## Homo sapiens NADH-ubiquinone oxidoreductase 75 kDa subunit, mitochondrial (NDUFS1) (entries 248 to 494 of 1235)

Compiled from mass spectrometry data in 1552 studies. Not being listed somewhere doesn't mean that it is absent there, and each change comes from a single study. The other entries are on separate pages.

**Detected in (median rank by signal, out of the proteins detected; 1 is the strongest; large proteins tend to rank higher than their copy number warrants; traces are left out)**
* mobilized peripheral blood CD34+ cells | #760 of 8300 (1 study)
* CHLA-266 cells | #440 of 2700 (1 study)
* HUVEC | #650 of 6000 (7 studies, 310 to 1300)
* CuFi-5 cells | #510 of 3700 (1 study)
* pericytes (Homo sapiens with Human immunodeficiency virus 1 with Severe acute respiratory syndrome coronavirus 2) | #680 of 6500 (1 study)
* Huh7 cells (Homo sapiens with SARS coronavirus) | #680 of 6500 (1 study)
* MDA-MB-468 cells | #640 of 5600 (5 studies, 520 to 1000)
* low-grade serous ovarian carcinoma cell lines | #630 of 5500 (1 study)
* placental villi | #490 of 3200 (1 study)
* pancreatic tumor epithelium | #480 of 3200 (1 study)
* luminal progenitor cells | #660 of 5800 (1 study)
* A549 cells (Homo sapiens with Influenza A virus) | #730 of 7100 (4 studies, 560 to 1100)
* LS1034 cells | #770 of 7900 (1 study)
* TIG-3 cells | #710 of 6700 (1 study)
* liver spheroids | #530 of 3700 (2 studies, 290 to 770)
* HFFF2 cells (Homo sapiens with Human betaherpesvirus 5) | #720 of 6800 (1 study)
* CD4+ CAR-T cells | #620 of 5100 (1 study)
* jejunal enteroids | #720 of 6700 (1 study)
* NCI-H660 cells | #860 of 9500 (1 study)
* iPSC-derived midbrain progenitor cells | #720 of 6700 (1 study)
* MDA-MB-231-LM2 cells | #660 of 5600 (1 study)
* MelJuSo cells | #630 of 5000 (2 studies, 580 to 680)
* RERF-LC-KJ cells | #510 of 3300 (1 study)
* ovarian carcinoma | #590 of 4400 (1 study)
* fibroblasts (Homo sapiens with human cytomegalovirus) | #720 of 6600 (1 study)
* granulosa cells | #560 of 4000 (4 studies, 480 to 990)
* liver sinusoidal endothelial cells | #740 of 6800 (1 study)
* PNT1A cells | #650 of 5300 (1 study)
* placenta barrier model | #750 of 7000 (1 study)
* iPSC-derived macrophages | #610 of 4500 (4 studies, 340 to 810)
* colon organoids | #520 of 3300 (3 studies, 280 to 1200)
* pancreatic islets | #620 of 4700 (3 studies, 460 to 1400)
* iPSC-derived astrocytes | #750 of 6800 (4 studies, 640 to 1300)
* MUTZ-3 cells | #590 of 4200 (1 study)
* A549 cells | #720 of 6200 (28 studies, middle half 590 to 890)
* Expi293F cells | #530 of 3400 (1 study)
* OMM2.3 cells | #530 of 3300 (1 study)
* OCI-AML5 cells | #700 of 5900 (1 study)
* T24 cells | #700 of 5700 (3 studies, 470 to 1400)
* lentoid bodies | #860 of 8700 (1 study)
* HMC3 cells | #830 of 8100 (2 studies, 810 to 850)
* hepatic stellate cells | #740 of 6400 (1 study)
* dorsolateral prefrontal cortex | #490 of 2800 (1 study)
* bone marrow leukemic blasts | #430 of 2200 (1 study)
* SIG-M5 cells | #710 of 5800 (1 study)
* induced regulatory T cells | #550 of 3500 (1 study)
* leukemic stem/progenitor cells | #830 of 7800 (1 study)
* 293T cells | #690 of 5400 (2 studies, 650 to 720)
* ovarian clear cell carcinoma cells | #730 of 6100 (1 study)
* pancreatic tumor | #670 of 5100 (4 studies, 530 to 1300)
* differentiated neurons | #540 of 3200 (1 study)
* A-498 cells | #690 of 5300 (2 studies, 600 to 780)
* iPSC-derived neurons | #780 of 6800 (6 studies, 380 to 1000)
* UMRC-2 cells | #460 of 2400 (1 study)
* Tig120 fibroblasts | #560 of 3500 (1 study)
* HBEC3-KT cells | #650 of 4600 (1 study)
* nasal epithelium ALI culture | #620 of 4300 (1 study)
* Ishikawa cells | #700 of 5400 (2 studies, 660 to 730)
* C-28/I2 cells | #590 of 3800 (1 study)
* SW1463 cells | #890 of 8600 (1 study)
* AMO-1 cells | #600 of 3900 (2 studies, 480 to 720)
* H441 cells | #840 of 7600 (3 studies, 780 to 1200)
* iPSC-derived podocytes | #560 of 3400 (1 study)
* UPMM3 cells | #550 of 3200 (1 study)
* embryonic stem cells | #810 of 7100 (6 studies, 450 to 1300)
* EA.hy926 cells | #860 of 7900 (2 studies, 750 to 970)
* breast | #500 of 2600 (5 studies, 300 to 680)
* SK-N-SH cells | #560 of 3300 (1 study)
* hTERT RPE-1 cells | #820 of 7100 (3 studies, 570 to 1600)
* LPS141 cells | #790 of 6600 (1 study)
* gingival epithelial cells | #330 of 1100 (1 study)
* nasal epithelium ALI culture (Homo sapiens with Severe acute respiratory syndrome coronavirus 2) | #640 of 4300 (1 study)
* Caco-2 cells (Homo sapiens with Severe acute respiratory syndrome coronavirus 2) | #690 of 5100 (4 studies, 650 to 840)
* midbrain organoids | #650 of 4400 (2 studies, 550 to 740)
* SW1990 cells | #820 of 7000 (1 study)
* THP-1 cells (Homo sapiens with Semliki Forest virus) | #690 of 4900 (1 study)
* Huh7 cells (Homo sapiens with Severe acute respiratory syndrome coronavirus 2) | #750 of 5900 (2 studies, 620 to 880)
* brainstem organoids | #540 of 3000 (1 study)
* oocytes | #430 of 1900 (1 study)
* dermal microvascular endothelial cells | #800 of 6700 (2 studies, 350 to 1300)
* BJ-5ta cells | #790 of 6400 (1 study)
* HSC-6 cells | #560 of 3200 (1 study)
* dermal lymphatic endothelial cells | #680 of 4600 (1 study)
* MCF10A cells | #580 of 3400 (11 studies, middle half 470 to 750)
* ReN-derived astrocytes | #480 of 2300 (1 study)
* white matter | #440 of 2000 (6 studies, 83 to 500)
* Calu-3 cells | #860 of 7400 (2 studies, 550 to 1200)
* T-REx-293 cells | #840 of 7100 (2 studies, 720 to 950)
* AML cells | #760 of 5800 (4 studies, 470 to 2100)
* colorectal adenoma | #720 of 5200 (2 studies, 700 to 740)
* induced pluripotent stem cells | #830 of 7000 (20 studies, middle half 760 to 910)
* exocrine pancreas parenchyma | #490 of 2500 (1 study)
* iPSC-derived endothelial cells | #820 of 6700 (1 study)
* U251 cells | #740 of 5400 (3 studies, 700 to 790)
* iPSC-derived astrocytes (Homo sapiens with JC polyomavirus) | #870 of 7600 (1 study)
* HD-MB03 cells | #670 of 4300 (2 studies, 480 to 850)
* RC-K8 cells | #900 of 7800 (1 study)
* meninges | #530 of 2800 (2 studies, 260 to 800)
* 1BR3-hTERT cells | #870 of 7400 (1 study)
* cholangiocytes | #880 of 7500 (1 study)
* CD8+ T cells | #520 of 2600 (3 studies, 470 to 980)
* Huh7 cells | #850 of 7000 (12 studies, middle half 580 to 1000)
* HK-2 cells | #690 of 4600 (2 studies, 500 to 890)
* HL-60 cells | #690 of 4600 (6 studies, 400 to 2500)
* MV4-11 cells | #810 of 6300 (6 studies, 490 to 1800)
* teratoma | #600 of 3400 (1 study)
* fibroblasts (Homo sapiens with Murine respirovirus) | #880 of 7300 (1 study)
* colon submucosa/wall | #560 of 3000 (1 study)
* urinary bladder | #570 of 3100 (2 studies, 290 to 850)
* 22Rv1 cells | #740 of 5100 (9 studies, middle half 610 to 1100)
* SF188 cells | #550 of 2800 (1 study)
* fibroblasts | #790 of 5700 (6 studies, 300 to 860)
* SUIT-2.028 cells | #440 of 1700 (1 study)
* ascending colon | #500 of 2300 (1 study)
* prostate tumor xenograft | #410 of 1500 (1 study)
* iPSC-derived microglia | #730 of 4800 (4 studies, 420 to 1000)
* meningioma | #420 of 1600 (2 studies, 370 to 480)
* visceral adipose tissue | #500 of 2300 (3 studies, 500 to 960)
* NB4 cells | #740 of 4900 (2 studies, 510 to 980)
* HEL92.1.7 cells | #810 of 5800 (1 study)
* RPMI-8226 cells | #840 of 6200 (2 studies, 660 to 1000)
* umbilical cord blood | #500 of 2200 (1 study)
* epidermis | #480 of 2100 (4 studies, 250 to 1000)
* terminal ileum | #420 of 1500 (1 study)
* MCF-7 cells | #690 of 4200 (36 studies, middle half 500 to 1100)
* OE19 cells | #610 of 3200 (1 study)
* SW480 and SW620 cells | #650 of 3700 (1 study)
* AC16 cells (Homo sapiens with Severe acute respiratory syndrome coronavirus 2) | #710 of 4400 (1 study)
* CD8+ T cell clones | #570 of 2800 (1 study)
* endothelial cells | #560 of 2700 (2 studies, 470 to 640)
* SK-N-SH cells (Homo sapiens with Japanese encephalitis virus) | #610 of 3200 (1 study)
* HCT116 cells | #770 of 5100 (34 studies, middle half 620 to 900)
* liver metastasis | #910 of 7000 (1 study)
* MNT-1 cells | #820 of 5800 (2 studies, 560 to 1100)
* nasal mucosa | #530 of 2400 (2 studies, 440 to 630)
* KG-1 cells | #840 of 6000 (1 study)
* dermis | #520 of 2300 (3 studies, 460 to 770)
* Hep3B2.1-7 cells | #880 of 6600 (1 study)
* KMS-34 cells | #740 of 4700 (1 study)
* trophoblast stem cells | #790 of 5200 (2 studies, 440 to 1100)
* A549 cells (Homo sapiens with Severe acute respiratory syndrome coronavirus 2) | #700 of 4100 (4 studies, 400 to 1000)
* lung tumor | #760 of 4700 (5 studies, 270 to 790)
* embryoid bodies | #930 of 7200 (1 study)
* monocytes | #590 of 2900 (4 studies, 260 to 1100)
* pancreatic ductal adenocarcinoma xenograft (Homo sapiens with Mus musculus) | #580 of 2800 (1 study)
* iPSC-derived dopaminergic neurons | #1000 of 8800 (1 study)
* OCI-AML2 cells | #810 of 5200 (2 studies, 630 to 980)
* H460 cells | #770 of 4800 (2 studies, 620 to 920)
* hepatocyte spheroids | #630 of 3200 (3 studies, 470 to 830)
* AsPC-1 cells | #710 of 4000 (3 studies, 520 to 1100)
* SKOV3-IP1 cells | #890 of 6300 (1 study)
* thyroid gland | #710 of 4000 (3 studies, 640 to 860)
* HaCaT cells | #700 of 3900 (7 studies, 540 to 1500)
* BT-474 cells | #860 of 5800 (4 studies, 340 to 3400)
* glomerulus | #480 of 1800 (4 studies, 360 to 770)
* ileal surface epithelium | #360 of 1100 (1 study)
* MEG-01 cells | #960 of 7300 (2 studies, 850 to 1100)
* small airway | #580 of 2600 (1 study)
* HUVEC-CS cells | #870 of 5900 (1 study)
* Calu-3 cells (Homo sapiens with Severe acute respiratory syndrome coronavirus 2) | #980 of 7400 (4 studies, 740 to 1500)
* HFFF-TERT fibroblasts (Homo sapiens with human cytomegalovirus) | #860 of 5800 (1 study)
* bone marrow | #710 of 3800 (2 studies, 660 to 750)
* proximal colon | #450 of 1600 (1 study)
* LUHMES cells | #790 of 4700 (2 studies, 540 to 1000)
* Hs 578T cells | #860 of 5600 (2 studies, 720 to 1000)
* skin organoid epidermis | #960 of 7100 (1 study)
* bone marrow mesenchymal stem cells | #720 of 4000 (3 studies, 510 to 900)
* OCI-AML3 cells | #760 of 4300 (3 studies, 710 to 1800)
* SW480 cells | #920 of 6500 (9 studies, middle half 830 to 1100)
* WaGa cells (Homo sapiens with Merkel cell polyomavirus) | #740 of 4200 (1 study)
* amniotic fluid cells | #600 of 2700 (1 study)
* bone marrow mesenchymal stromal cells | #800 of 4800 (2 studies, 760 to 840)
* activated CD4+ T cells | #680 of 3400 (1 study)
* 143B cells | #780 of 4500 (1 study)
* NUGC cells | #550 of 2200 (1 study)
* A375R cells | #880 of 5600 (1 study)
* SK-MEL-2 cells | #950 of 6600 (1 study)
* CD8+ CAR-T cells | #930 of 6400 (1 study)
* iPSC-derived cortical neurons | #860 of 5500 (2 studies, 450 to 1300)
* SD-1 cells | #890 of 5700 (1 study)
* brain organoids (Homo sapiens with Oropouche virus) | #850 of 5200 (1 study)
* glioblastoma | #690 of 3400 (8 studies, middle half 550 to 940)
* cortical plate | #600 of 2600 (1 study)
* thymus | #660 of 3100 (1 study)
* naive B cells | #680 of 3300 (2 studies, 560 to 810)
* neurons | #900 of 5800 (1 study)
* high-grade glioma | #700 of 3500 (2 studies)
* THP-1 cells | #790 of 4400 (19 studies, middle half 700 to 940)
* HepaRG cells | #560 of 2200 (3 studies, 440 to 600)
* HCCLM3 cells | #910 of 5800 (1 study)
* GSC456 glioblastoma stem cells | #1000 of 7000 (1 study)
* KCNR cells | #1100 of 8700 (1 study)
* HFF cells infected with parasites (Toxoplasma gondii with Homo sapiens) | #760 of 4000 (1 study)
* sperm | #690 of 3300 (8 studies, middle half 460 to 820)
* distal colon | #480 of 1600 (1 study)
* bronchial epithelial cells | #810 of 4600 (2 studies, 510 to 1100)
* Caco-2 cells | #870 of 5200 (5 studies, 440 to 3600)
* KG-1a cells | #930 of 6000 (1 study)
* chorionic villi | #470 of 1500 (1 study)
* NCI-H2030 cells | #910 of 5600 (2 studies, 840 to 980)
* pelvis | #890 of 5400 (1 study)
* bronchoalveolar lavage fluid | #820 of 4600 (1 study)
* A375 cells | #920 of 5800 (15 studies, middle half 630 to 1100)
* RKO cells | #880 of 5200 (9 studies, middle half 630 to 980)
* skin fibroblasts | #780 of 4100 (9 studies, middle half 690 to 1300)
* HAP1 cells | #1000 of 7000 (12 studies, middle half 820 to 1100)
* U1 cells (Homo sapiens with Human immunodeficiency virus 1) | #980 of 6400 (1 study)
* IGROV1 cells | #880 of 5200 (1 study)
* A431/CCKBR cells | #720 of 3500 (1 study)
* uterosacral ligament | #360 of 870 (1 study)
* adipose tissue mast cells | #660 of 3000 (1 study)
* rectal cancer | #770 of 4000 (1 study)
* astrocytes | #770 of 4000 (3 studies, 280 to 1000)
* SK-N-SH cells (Homo sapiens with West Nile virus) | #690 of 3200 (1 study)
* RD cells | #1100 of 7700 (2 studies, 860 to 1300)
* NCI-H292 cells | #550 of 2000 (1 study)
* imBMEP-A cells | #730 of 3500 (1 study)
* NCI-H23 cells | #910 of 5400 (2 studies, 780 to 1000)
* iPS cells | #720 of 3400 (5 studies, 490 to 1300)
* 3D bone model | #720 of 3300 (1 study)
* limbal epithelial stem cells | #800 of 4100 (1 study)
* lung adenocarcinoma cells | #1100 of 7100 (2 studies, 760 to 1300)
* HEK293T cells | #910 of 5300 (46 studies, middle half 620 to 1300)
* epithelium overlying fibroblastic foci | #630 of 2500 (1 study)
* HFFF-TERT fibroblasts (Homo sapiens with Vaccinia virus) | #1000 of 6900 (2 studies, 1000 to 1100)
* skin mast cells | #680 of 2900 (1 study)
* dermal fibroblasts | #920 of 5300 (10 studies, middle half 680 to 1100)
* hTERT-BJ-5ta fibroblasts | #610 of 2300 (1 study)
* neural progenitor cells | #950 of 5700 (5 studies, 340 to 1300)
* skin | #740 of 3400 (11 studies, middle half 540 to 880)
* lung endothelial cells | #1200 of 8500 (1 study)
* SET-2 cells | #970 of 5900 (1 study)
* OKF6/TERT1 cells | #820 of 4100 (1 study)
* U2OS cells | #880 of 4800 (20 studies, middle half 680 to 1100)
* low-grade serous ovarian cancer cells | #740 of 3400 (1 study)
* HEK293 cells | #950 of 5500 (51 studies, middle half 730 to 1100)
* intestinal organoid monolayers (Homo sapiens with microbial community) | #1000 of 6300 (1 study)
* HEK293T cells (Homo sapiens with Human immunodeficiency virus 2) | #360 of 810 (1 study)
* HSMM-C3 cells | #820 of 4100 (1 study)
* kidney endothelial cells | #1200 of 8500 (1 study)
* OECM-1 cells | #1000 of 6700 (1 study)
* PC-3 cells | #980 of 5800 (10 studies, middle half 740 to 1500)
* metastatic pancreatic ductal adenocarcinoma tumor | #1100 of 7000 (1 study)
* B cells | #690 of 2900 (3 studies, 530 to 1800)
* subcutaneous adipose tissue | #720 of 3100 (4 studies, 590 to 900)
* ACHN cells | #750 of 3400 (1 study)
* skin-derived mast cells | #820 of 4100 (1 study)